Proteome of resting human blood eosinophils (rows 1–292 of 3803)

Eosinophils were purified from the peripheral blood of healthy volunteers by magnetic negative selection followed by red cell depletion, and cells from three donors were pooled before lysis. Whole-cell lysates were measured by label-free data-independent acquisition mass spectrometry without any activation.

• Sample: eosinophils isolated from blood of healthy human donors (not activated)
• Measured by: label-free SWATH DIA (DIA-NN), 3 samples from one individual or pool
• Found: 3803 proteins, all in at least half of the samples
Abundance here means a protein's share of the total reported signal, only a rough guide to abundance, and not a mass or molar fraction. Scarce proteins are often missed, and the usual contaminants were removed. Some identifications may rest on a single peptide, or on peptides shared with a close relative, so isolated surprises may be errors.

rank,symbol,abundance (%),seen in
1,EPX,6.3,3/3
2,RNASE2,5.3,3/3
3,RNASE3,4.8,3/3
4,ACTG1/ACTA1,4.4,3/3
5,CLC,3.9,3/3
6,H2AC21,3.6,3/3
7,H4C1,3.1,3/3
8,H2BC12/H2BC12L/H2BC5/…,3,3/3
9,PRG2,2.4,3/3
10,H3C1/H3-3A/H3-4/…,2.1,3/3
11,S100A8,2,3/3
12,H1-4/H1-3/H1-2,1.9,3/3
13,PRG3,1.5,3/3
14,H1-5,1,3/3
15,H2AC4/H2AZ1/H2AC20/…,0.78,3/3
16,PFN1,0.76,3/3
17,ANXA1,0.72,3/3
18,GAPDH,0.69,3/3
19,GSN,0.68,3/3
20,POTEF/ACTG1/ACTA1,0.67,3/3
21,CFL1,0.66,3/3
22,TKT,0.66,3/3
23,YWHAQ/YWHAB/SFN/…,0.65,3/3
24,GPI,0.58,3/3
25,S100A9,0.56,3/3
26,RPS27A,0.55,3/3
27,ITGAM,0.53,3/3
28,H2BC20P/H2BC19P/H2BC26,0.52,3/3
29,CAT,0.51,3/3
30,CORO1A,0.51,3/3
31,TALDO1,0.45,3/3
32,LCP1,0.44,3/3
33,ARHGDIB,0.42,3/3
34,RAC2/RAC3/RAC1,0.41,3/3
35,ALDOA,0.39,3/3
36,PPIA,0.39,3/3
37,VIM,0.37,3/3
38,TXN,0.37,3/3
39,PGD,0.35,3/3
40,TPM3,0.35,3/3
41,ENO1,0.34,3/3
42,PKM,0.33,3/3
43,EZR/MSN/RDX,0.32,3/3
44,CAPZA2/CAPZA1,0.32,3/3
45,CD63,0.31,3/3
46,MIF,0.3,3/3
47,CALM1/CALM2/CALM3,0.3,3/3
48,CAP1,0.3,3/3
49,YWHAZ,0.29,3/3
50,FBP1,0.28,3/3
51,LYZ,0.28,3/3
52,MYL6B/MYL6,0.26,3/3
53,IGHG1,0.25,3/3
54,S100A11,0.25,3/3
55,HBA1,0.25,3/3
56,PGK1,0.24,3/3
57,S100A6,0.24,3/3
58,TUBB/TUBB4B,0.22,3/3
59,G6PD,0.22,3/3
60,COTL1,0.22,3/3
61,PGAM1,0.21,3/3
62,WDR1,0.19,3/3
63,TPI1,0.19,3/3
64,TAGLN2,0.19,3/3
65,MYL6,0.19,3/3
66,MSN,0.19,3/3
67,MYH9,0.18,3/3
68,GSTP1,0.18,3/3
69,ACTN4/ACTN1/ACTN2,0.18,3/3
70,ACTR2,0.18,3/3
71,HBD/HBB/HBG1/…,0.18,3/3
72,TPM1,0.18,3/3
73,CYBB,0.18,3/3
74,ARPC2,0.17,3/3
75,GNA13,0.17,3/3
76,HSPA8,0.17,3/3
77,S100P,0.16,3/3
78,ARPC5,0.16,3/3
79,H2AZ1/H2AZ2,0.16,3/3
80,ACTR3,0.16,3/3
81,ARPC3,0.15,3/3
82,IGHG2/IGHG3/IGHG4,0.14,3/3
83,NCF1C/NCF1,0.14,3/3
84,PYGL/PYGB/PYGM,0.14,3/3
85,MNDA,0.13,3/3
86,CYBA,0.13,3/3
87,HBB,0.13,3/3
88,EEF1A2,0.13,3/3
89,LDHA,0.13,3/3
90,CEACAM1/CEACAM8,0.13,3/3
91,IGKC,0.13,3/3
92,TF,0.12,3/3
93,GNAI2,0.11,3/3
94,HSPA1A/HSPA1B/HSPA1L,0.11,3/3
95,YWHAB,0.11,3/3
96,RAB13/RAB15/RAB8A/…,0.11,3/3
97,CALR,0.11,3/3
98,ANXA5,0.11,3/3
99,PDIA3,0.11,3/3
100,BPI,0.11,3/3
101,PRDX6,0.11,3/3
102,ARPC4,0.1,3/3
103,PSAP,0.1,3/3
104,RAB27A,0.1,3/3
105,NCF2,0.1,3/3
106,CAPG,0.1,3/3
107,PARK7,0.099,3/3
108,HP1BP3,0.099,3/3
109,MDH1,0.098,3/3
110,LDHB,0.096,3/3
111,ARF4/ARF1/ARF5,0.095,3/3
112,VAT1,0.095,3/3
113,HMGB2,0.095,3/3
114,CREG1,0.094,3/3
115,ITGB2,0.094,3/3
116,LSP1,0.093,3/3
117,GCA,0.093,3/3
118,HSP90AA1/HSP90AB1,0.092,3/3
119,RHOC/RHOA,0.091,3/3
120,TUBA1C,0.089,3/3
121,CAPZA1,0.088,3/3
122,HK3,0.088,3/3
123,LMNB1,0.088,3/3
124,PPIB,0.088,3/3
125,ALOX5AP,0.088,3/3
126,GDI1/GDI2,0.087,3/3
127,ALOX15,0.086,3/3
128,PTPRC,0.086,3/3
129,SERPINB1,0.085,3/3
130,PNP,0.083,3/3
131,CAPZB,0.082,3/3
132,ANXA11,0.082,3/3
133,P4HB,0.08,3/3
134,IGLL5,0.077,3/3
135,LMNA/LMNB1/LMNB2,0.076,3/3
136,HMGB1,0.076,3/3
137,PRDX2/PRDX1,0.075,3/3
138,MYL12B/MYL9,0.075,3/3
139,SERPINA1,0.075,3/3
140,HNRNPA1,0.075,3/3
141,FTL,0.074,3/3
142,TUBA4A/TUBA1C/TUBA8,0.073,3/3
143,ACTN1,0.073,3/3
144,LAMP2,0.073,3/3
145,RAP1B/RAP1A,0.073,3/3
146,RAB15,0.072,3/3
147,CEACAM8,0.07,3/3
148,CTSG,0.07,3/3
149,RNF213,0.07,3/3
150,GMFG,0.069,3/3
151,ERP29,0.069,3/3
152,LASP1,0.068,3/3
153,FBP2,0.068,3/3
154,HNRNPC,0.068,3/3
155,ANXA6,0.067,3/3
156,GDI2,0.067,3/3
157,HVCN1,0.067,3/3
158,CLIC1,0.067,3/3
159,MPO,0.067,3/3
160,IFI30,0.067,3/3
161,PRDX5,0.067,3/3
162,CS,0.066,3/3
163,EFHD2,0.066,3/3
164,MACROH2A1,0.065,3/3
165,RAN,0.065,3/3
166,FKBP1A,0.065,3/3
167,HNRNPA2B1,0.064,3/3
168,RAB11B,0.063,3/3
169,CYRIA/CYRIB,0.063,3/3
170,VCL,0.062,3/3
171,CYRIB,0.061,3/3
172,ARPC1B,0.061,3/3
173,HNRNPD,0.061,3/3
174,HP,0.061,3/3
175,TLN1,0.06,3/3
176,RNH1,0.059,3/3
177,PADI4,0.059,3/3
178,HSPA5,0.059,3/3
179,HSP90AB1,0.058,3/3
180,EEF1A1,0.058,3/3
181,HNRNPK,0.057,3/3
182,PRDX3,0.057,3/3
183,GNB1/GNB2/GNB4,0.057,3/3
184,ANP32A,0.057,3/3
185,ICAM3,0.056,3/3
186,SFN,0.055,3/3
187,H2AC20/H2AC18,0.054,3/3
188,HLA-B/HLA-H/HLA-A/…,0.054,3/3
189,RHOG,0.054,3/3
190,GSR,0.054,3/3
191,CDC42,0.053,3/3
192,SH3BGRL3,0.053,3/3
193,HSPA2,0.053,3/3
194,FGA,0.052,3/3
195,STMN1,0.052,3/3
196,GNB3/GNB1/GNB2/…,0.051,3/3
197,ARHGDIA,0.05,3/3
198,SH3BGRL,0.05,3/3
199,ESYT1,0.05,3/3
200,VASP,0.05,3/3
201,RAB5A/RAB5C/RAB5B,0.049,3/3
202,SERPINB2,0.049,3/3
203,SUB1,0.049,3/3
204,ACTG2,0.049,2/3
205,HNRNPU,0.049,3/3
206,AP1G1,0.047,3/3
207,NCF4,0.047,3/3
208,PCBP3/PCBP1/PCBP2,0.047,3/3
209,PGLS,0.046,3/3
210,ANXA4,0.046,3/3
211,CTSD,0.046,3/3
212,PTPN6,0.044,3/3
213,ATP5F1B,0.044,3/3
214,ELANE,0.044,3/3
215,MYH7B/MYH3/MYH9/…,0.044,3/3
216,EEF2,0.044,3/3
217,UBE2N,0.044,3/3
218,VAMP8,0.043,3/3
219,TUBB4B,0.043,3/3
220,NME1/NME2,0.043,3/3
221,RAB7A,0.043,3/3
222,PADI2,0.042,3/3
223,ATP5F1A,0.042,3/3
224,MT-CO2,0.042,3/3
225,PCBP1,0.042,3/3
226,S100A4,0.042,3/3
227,DDX39A/DDX39B,0.042,3/3
228,GNG2,0.041,3/3
229,HNRNPM,0.041,3/3
230,ALDOC,0.041,3/3
231,FLNA,0.04,3/3
232,A2M,0.04,3/3
233,PRDX1,0.04,3/3
234,LAMP1,0.04,3/3
235,GYG1,0.04,3/3
236,ANP32B,0.039,3/3
237,SCPEP1,0.038,3/3
238,MDH2,0.038,3/3
239,APOBR,0.038,3/3
240,HCLS1,0.037,3/3
241,ACTBL2,0.037,3/3
242,FERMT3,0.037,3/3
243,NCF1,0.036,3/3
244,HPX,0.036,3/3
245,IQGAP1,0.036,3/3
246,ITGB5,0.035,3/3
247,GSTO1,0.035,3/3
248,FGB,0.035,3/3
249,GGH,0.035,3/3
250,ARSB,0.034,3/3
251,PGM1,0.034,3/3
252,C3,0.034,3/3
253,PTBP1,0.034,3/3
254,HNRNPAB,0.034,3/3
255,SRSF3,0.034,3/3
256,PYCARD,0.034,3/3
257,SPN,0.034,3/3
258,FGG,0.034,3/3
259,TMPO,0.034,3/3
260,HNRNPA3,0.033,3/3
261,AZU1,0.033,3/3
262,EHD1,0.033,3/3
263,YWHAG,0.033,3/3
264,SRSF2,0.033,3/3
265,RAB1A/RAB1C/RAB1B,0.033,3/3
266,H1-10,0.033,3/3
267,PSME1,0.032,3/3
268,UBA1,0.032,3/3
269,CTSA,0.032,3/3
270,CUTA,0.032,3/3
271,SOD1,0.032,3/3
272,CNN2,0.031,3/3
273,AK2,0.031,3/3
274,CLTC,0.031,3/3
275,NPC2,0.031,3/3
276,EIF4A1/EIF4A2,0.031,3/3
277,SERPINB10,0.031,3/3
278,CANX,0.031,3/3
279,SUMO3/SUMO2/SUMO4,0.031,3/3
280,SRSF4/SRSF5/SRSF6,0.03,3/3
281,APOA1,0.03,3/3
282,PGM2,0.03,3/3
283,GLIPR2,0.03,3/3
284,BASP1,0.029,3/3
285,UBE2V1,0.029,3/3
286,IGHA1,0.029,3/3
287,ARL8A/ARL8B,0.029,3/3
288,ADH5,0.029,3/3
289,IDH2,0.029,3/3
290,MTPN,0.029,3/3
291,DBNL,0.028,3/3
292,APRT,0.028,3/3

Eosinophil granule proteins dominate: eosinophil peroxidase, the ribonucleases RNASE2 and RNASE3 (eosinophil-derived neurotoxin and eosinophil cationic protein), galectin-10 (Charcot-Leyden crystal protein) and the major basic proteins PRG2 and PRG3. Because the material is a single pool from three donors, the values reflect that pool and not donor-to-donor variation.